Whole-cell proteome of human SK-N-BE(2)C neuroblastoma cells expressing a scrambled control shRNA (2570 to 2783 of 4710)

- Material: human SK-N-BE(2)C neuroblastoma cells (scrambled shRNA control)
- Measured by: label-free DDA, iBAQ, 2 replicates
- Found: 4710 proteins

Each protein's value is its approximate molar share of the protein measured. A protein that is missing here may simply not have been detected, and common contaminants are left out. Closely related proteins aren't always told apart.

gene	protein_id	protein_name	share (ppm)
UBE3A	Q05086	Ubiquitin-protein ligase E3A	14
TRIM25	Q14258	E3 ubiquitin/ISG15 ligase TRIM25	14
BAG3	O95817	BAG family molecular chaperone regulator 3	14
FRG1	Q14331	Protein FRG1	14
PPP1R12A	O14974	Protein phosphatase 1 regulatory subunit 12A	14
AKAP8	O43823	A-kinase anchor protein 8	14
PEG10	Q86TG7	Retrotransposon-derived protein PEG10	14
IFT27	Q9BW83	Intraflagellar transport protein 27 homolog	14
DNAJC3	Q13217	DnaJ homolog subfamily C member 3	14
SGPL1	O95470	Sphingosine-1-phosphate lyase 1	14
RAB5B	P61020	Ras-related protein Rab-5B	14
STEEP1	Q9H5V9	STING ER exit protein	14
PLCG1	P19174	1-phosphatidylinositol 4,5-bisphosphate phosphodiesterase gamma-1	14
TM9SF4	Q92544	Transmembrane 9 superfamily member 4	14
TRABD	Q9H4I3	TraB domain-containing protein	14
ECHDC1	Q9NTX5	Ethylmalonyl-CoA decarboxylase	14
AK4	P27144	Adenylate kinase 4, mitochondrial	14
NUMB	P49757	Protein numb homolog	14
ABCC1	P33527	Multidrug resistance-associated protein 1	14
RSRC2	Q7L4I2	Arginine/serine-rich coiled-coil protein 2	14
SPAG9	O60271	C-Jun-amino-terminal kinase-interacting protein 4	14
RHOB	P62745	Rho-related GTP-binding protein RhoB	14
LZTS1	Q9Y250	Leucine zipper putative tumor suppressor 1	14
P3H4	Q92791	Endoplasmic reticulum protein SC65	14
NEGR1	Q7Z3B1	Neuronal growth regulator 1	14
EARS2	Q5JPH6	Nondiscriminating glutamyl-tRNA synthetase EARS2, mitochondrial	14
DHRS7	Q9Y394	Dehydrogenase/reductase SDR family member 7	14
MRPL32	Q9BYC8	Large ribosomal subunit protein bL32m	14
SUPV3L1	Q8IYB8	ATP-dependent RNA helicase SUPV3L1, mitochondrial	14
TRAPPC2B/TRAPPC2	P0DI82	Trafficking protein particle complex subunit 2B	14
DIS3	Q9Y2L1	Exosome complex exonuclease RRP44	14
TCAF1	Q9Y4C2	TRPM8 channel-associated factor 1	14
FAF1	Q9UNN5	FAS-associated factor 1	14
XAB2	Q9HCS7	Pre-mRNA-splicing factor SYF1	14
INTS3	Q68E01	Integrator complex subunit 3	14
GLA	P06280	Alpha-galactosidase A	14
HDGFL2	Q7Z4V5	Hepatoma-derived growth factor-related protein 2	14
MID1IP1	Q9NPA3	Mid1-interacting protein 1	14
PRKAA1	Q13131	5'-AMP-activated protein kinase catalytic subunit alpha-1	14
HAX1	O00165	HCLS1-associated protein X-1	14
LRRFIP1	Q32MZ4	Leucine-rich repeat flightless-interacting protein 1	13
RACGAP1	Q9H0H5	Rac GTPase-activating protein 1	13
TXLNG	Q9NUQ3	Gamma-taxilin	13
MAGT1	Q9H0U3	Dolichyl-diphosphooligosaccharide--protein glycosyltransferase subunit MAGT1	13
PRRC2A	P48634	Protein PRRC2A	13
RNF114	Q9Y508	E3 ubiquitin-protein ligase RNF114	13
NT5DC1	Q5TFE4	5'-nucleotidase domain-containing protein 1	13
DNAJC13	O75165	DnaJ homolog subfamily C member 13	13
CENPB	P07199	Major centromere autoantigen B	13
MESD	Q14696	LRP chaperone MESD	13
AAR2	Q9Y312	Protein AAR2 homolog	13
HELLS	Q9NRZ9	Lymphoid-specific helicase	13
CTR9	Q6PD62	RNA polymerase-associated protein CTR9 homolog	13
GOT2	P00505	Aspartate aminotransferase, mitochondrial	13
RMDN1	Q96DB5	Regulator of microtubule dynamics protein 1	13
SCPEP1	Q9HB40	Retinoid-inducible serine carboxypeptidase	13
EFNB1	P98172	Ephrin-B1	13
C9orf78	Q9NZ63	Splicing factor C9orf78	13
WRNIP1	Q96S55	ATPase WRNIP1	13
THUMPD3	Q9BV44	tRNA (guanine(6)-N(2))-methyltransferase THUMP3	13
FAM136A	Q96C01	Protein FAM136A	13
TTC9C	Q8N5M4	Tetratricopeptide repeat protein 9C	13
ZC3H14	Q6PJT7	Zinc finger CCCH domain-containing protein 14	13
LNPK	Q9C0E8	Endoplasmic reticulum junction formation protein lunapark	13
AUP1	Q9Y679	Lipid droplet-regulating VLDL assembly factor AUP1	13
RRP9	O43818	U3 small nucleolar RNA-interacting protein 2	13
BPHL	Q86WA6	Serine hydrolase BPHL	13
DRG2	P55039	Developmentally-regulated GTP-binding protein 2	13
STRN3	Q13033	Striatin-3	13
THOC5	Q13769	THO complex subunit 5	13
NOL3	O60936	Nucleolar protein 3	13
SHD	Q96IW2	SH2 domain-containing adapter protein D	13
CD59	P13987	CD59 glycoprotein	13
RPP25	Q9BUL9	Ribonuclease P protein subunit p25	13
FAIM	Q9NVQ4	Fas apoptotic inhibitory molecule 1	13
SAR1B	Q9Y6B6	Small COPII coat GTPase SAR1B	13
METTL13	Q8N6R0	eEF1A lysine and N-terminal methyltransferase	13
LACTB2	Q53H82	Endoribonuclease LACTB2	13
AFG3L2	Q9Y4W6	Mitochondrial inner membrane m-AAA protease component AFG3L2	13
NABP2	Q9BQ15	SOSS complex subunit B1	13
MBNL1/MBNL3	Q9NR56	Muscleblind-like protein 1	13
APEH	P13798	Acylamino-acid-releasing enzyme	13
RAP2C	Q9Y3L5	Ras-related protein Rap-2c	13
LIMCH1	Q9UPQ0	LIM and calponin homology domains-containing protein 1	13
SPAG7	O75391	Sperm-associated antigen 7	13
NKRF	O15226	NF-kappa-B-repressing factor	13
GNB4	Q9HAV0	Guanine nucleotide-binding protein subunit beta-4	13
SORT1	Q99523	Sortilin	13
MAB21L2	Q9Y586	Protein mab-21-like 2	13
MTPAP	Q9NVV4	Poly(A) RNA polymerase, mitochondrial	13
CADM2	Q8N3J6	Cell adhesion molecule 2	13
TBC1D15	Q8TC07	TBC1 domain family member 15	13
AQR	O60306	RNA helicase aquarius	13
ASH2L	Q9UBL3	Set1/Ash2 histone methyltransferase complex subunit ASH2	13
ARL6IP4	Q66PJ3	ADP-ribosylation factor-like protein 6-interacting protein 4	13
ADPRS	Q9NX46	ADP-ribosylhydrolase ARH3	13
PIH1D1	Q9NWS0	PIH1 domain-containing protein 1	13
YIPF4	Q9BSR8	Protein YIPF4	13
OGFR	Q9NZT2	Opioid growth factor receptor	13
UBE2Z	Q9H832	Ubiquitin-conjugating enzyme E2 Z	13
EED	O75530	Polycomb protein EED	13
RBM15	Q96T37	RNA-binding protein 15	13
KPNA1	P52294	Importin subunit alpha-5	13
KAT7	O95251	Histone acetyltransferase KAT7	13
PIGK	Q92643	GPI-anchor transamidase	13
PRP4K	Q13523	Serine/threonine-protein kinase PRP4 homolog	13
PHOX2B	Q99453	Paired mesoderm homeobox protein 2B	13
SRA1	Q9HD15	Steroid receptor RNA activator 1	12
TRAPPC4	Q9Y296	Trafficking protein particle complex subunit 4	12
METTL2B	Q6P1Q9	tRNA N(3)-cytidine methyltransferase METTL2B	12
SPRY4	Q9C004	Protein sprouty homolog 4	12
ABCD3	P28288	ATP-binding cassette sub-family D member 3	12
ASPH	Q12797	Aspartyl/asparaginyl beta-hydroxylase	12
ORC3	Q9UBD5	Origin recognition complex subunit 3	12
CARS2	Q9HA77	Probable cysteine--tRNA ligase, mitochondrial	12
ALDH16A1	Q8IZ83	Aldehyde dehydrogenase family 16 member A1	12
CHMP4A	Q9BY43	Charged multivesicular body protein 4a	12
SMARCAD1	Q9H4L7	SWI/SNF-related matrix-associated actin-dependent regulator of chromatin subfamily A containing DEAD/H box 1	12
GTPBP10	A4D1E9	GTP-binding protein 10	12
MTERF3	Q96E29	Transcription termination factor 3, mitochondrial	12
GABPA	Q06546	GA-binding protein alpha chain	12
EMC8	O43402	ER membrane protein complex subunit 8	12
DHPS	P49366	Deoxyhypusine synthase	12
DOCK7	Q96N67	Dedicator of cytokinesis protein 7	12
LEMD2	Q8NC56	LEM domain-containing protein 2	12
MMTAG2	Q9BU76	Multiple myeloma tumor-associated protein 2	12
ALG2	Q9H553	Alpha-1,3/1,6-mannosyltransferase ALG2	12
SUN2	Q9UH99	SUN domain-containing protein 2	12
ZCRB1	Q8TBF4	Zinc finger CCHC-type and RNA-binding motif-containing protein 1	12
SYN1	P17600	Synapsin-1	12
PPM1F	P49593	Protein phosphatase 1F	12
SV2A	Q7L0J3	Synaptic vesicle glycoprotein 2A	12
DDX41	Q9UJV9	Probable ATP-dependent RNA helicase DDX41	12
LPCAT2	Q7L5N7	Lysophosphatidylcholine acyltransferase 2	12
RPS6KA3	P51812	Ribosomal protein S6 kinase alpha-3	12
CDK9	P50750	Cyclin-dependent kinase 9	12
CTSL	P07711	Procathepsin L	12
WDHD1	O75717	WD repeat and HMG-box DNA-binding protein 1	12
RPRD2	Q5VT52	Regulation of nuclear pre-mRNA domain-containing protein 2	12
SLX9	Q9NSI2	Ribosome biogenesis protein SLX9 homolog	12
ECE1	P42892	Endothelin-converting enzyme 1	12
RBBP5	Q15291	Retinoblastoma-binding protein 5	12
MOGS	Q13724	Mannosyl-oligosaccharide glucosidase	12
WDFY1	Q8IWB7	WD repeat and FYVE domain-containing protein 1	12
GLCCI1	Q86VQ1	Glucocorticoid-induced transcript 1 protein	12
NECAP2	Q9NVZ3	Adaptin ear-binding coat-associated protein 2	12
FLOT2	Q14254	Flotillin-2	12
UBE2H	P62256	Ubiquitin-conjugating enzyme E2 H	12
RFC1	P35251	Replication factor C subunit 1	12
YTHDF1	Q9BYJ9	YTH domain-containing family protein 1	12
ACE	P12821	Angiotensin-converting enzyme	12
IPO11	Q9UI26	Importin-11	12
KRR1	Q13601	KRR1 small subunit processome component homolog	12
SURF1	Q15526	Surfeit locus protein 1	12
PPIG	Q13427	Peptidyl-prolyl cis-trans isomerase G	12
GNL3L	Q9NVN8	Guanine nucleotide-binding protein-like 3-like protein	12
NCALD	P61601	Neurocalcin-delta	12
ACBD6	Q9BR61	Acyl-CoA-binding domain-containing protein 6	12
TIMM29	Q9BSF4	Mitochondrial import inner membrane translocase subunit Tim29	12
TRNT1	Q96Q11	CCA tRNA nucleotidyltransferase 1, mitochondrial	12
MVD	P53602	Diphosphomevalonate decarboxylase	12
ADAM10	O14672	Disintegrin and metalloproteinase domain-containing protein 10	12
SMARCD2	Q92925	SWI/SNF-related matrix-associated actin-dependent regulator of chromatin subfamily D member 2	12
GSK3A	P49840	Glycogen synthase kinase-3 alpha	12
CIAO2A	Q9H5X1	Cytosolic iron-sulfur assembly component 2A	12
RNF214	Q8ND24	RING finger protein 214	12
UNC119B	A6NIH7	Protein unc-119 homolog B	12
P3H3	Q8IVL6	Prolyl 3-hydroxylase 3	12
TRAPPC2L	Q9UL33	Trafficking protein particle complex subunit 2-like protein	12
SPATS2L	Q9NUQ6	SPATS2-like protein	12
GAK	O14976	Cyclin-G-associated kinase	12
PHIP	Q8WWQ0	PH-interacting protein	12
BROX	Q5VW32	BRO1 domain-containing protein BROX	12
CEP170	Q5SW79	Centrosomal protein of 170 kDa	12
RNF20	Q5VTR2	E3 ubiquitin-protein ligase BRE1A	12
KLC2	Q9H0B6	Kinesin light chain 2	12
MID1	O15344	E3 ubiquitin-protein ligase Midline-1	12
DEGS1	O15121	Sphingolipid delta(4)-desaturase DES1	12
PRKCI	P41743	Protein kinase C iota type	12
MED11	Q9P086	Mediator of RNA polymerase II transcription subunit 11	11
ARMCX3	Q9UH62	Armadillo repeat-containing X-linked protein 3	11
NT5C	Q8TCD5	5'(3')-deoxyribonucleotidase, cytosolic type	11
CCDC43	Q96MW1	Coiled-coil domain-containing protein 43	11
SNCA	P37840	Alpha-synuclein	11
EMILIN1	Q9Y6C2	EMILIN-1	11
NAPG	Q99747	Gamma-soluble NSF attachment protein	11
TMED3	Q9Y3Q3	Transmembrane emp24 domain-containing protein 3	11
EGFR	P00533	Epidermal growth factor receptor	11
CFDP1	Q9UEE9	Craniofacial development protein 1	11
PTCD3	Q96EY7	Small ribosomal subunit protein mS39	11
UFL1	O94874	E3 UFM1-protein ligase 1	11
RBM19	Q9Y4C8	Probable RNA-binding protein 19	11
TOM1	O60784	Target of Myb1 membrane trafficking protein	11
FTSJ1	Q9UET6	tRNA (cytidine(32)/guanosine(34)-2'-O)-methyltransferase	11
OVCA2	Q8WZ82	Esterase OVCA2	11
GFM2	Q969S9	Ribosome-releasing factor 2, mitochondrial	11
RBM42	Q9BTD8	RNA-binding protein 42	11
CAMK2D	Q13557	Calcium/calmodulin-dependent protein kinase type II subunit delta	11
MPHOSPH6	Q99547	M-phase phosphoprotein 6	11
QRICH1	Q2TAL8	Transcriptional regulator QRICH1	11
MZT2A/MZT2B	Q6P582	Mitotic-spindle organizing protein 2A	11
KIF5C	O60282	Kinesin heavy chain isoform 5C	11
SEPTIN3	Q9UH03	Neuronal-specific septin-3	11
STK24/STK26	Q9Y6E0	Serine/threonine-protein kinase 24	11
SENP3	Q9H4L4	Sentrin-specific protease 3	11
NXT1	Q9UKK6	NTF2-related export protein 1	11
ZNF622	Q969S3	Cytoplasmic 60S subunit biogenesis factor ZNF622	11
RPP30	P78346	Ribonuclease P protein subunit p30	11
BAIAP2	Q9UQB8	BAR/IMD domain-containing adapter protein 2	11
DNAJC12	Q9UKB3	DnaJ homolog subfamily C member 12	11
ORC4	O43929	Origin recognition complex subunit 4	11
WTAP	Q15007	Pre-mRNA-splicing regulator WTAP	11
BIN1	O00499	Myc box-dependent-interacting protein 1	11
COMMD6	Q7Z4G1	COMM domain-containing protein 6	11